Plasmodium berghei PBS36 (Sporozoite surface protein P36)

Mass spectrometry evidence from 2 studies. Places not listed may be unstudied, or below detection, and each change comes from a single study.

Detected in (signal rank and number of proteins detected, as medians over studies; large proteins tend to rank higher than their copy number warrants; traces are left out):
• schizonts; #1200 of 1800 (1 study)
• salivary gland (Anopheles gambiae with Plasmodium berghei); #1900 of 3000 (1 study)

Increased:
• salivary glands of adult female Anopheles gambiae mosquitoes; Plasmodium berghei infection vs uninfected: quantified only in P. berghei infected (n=3)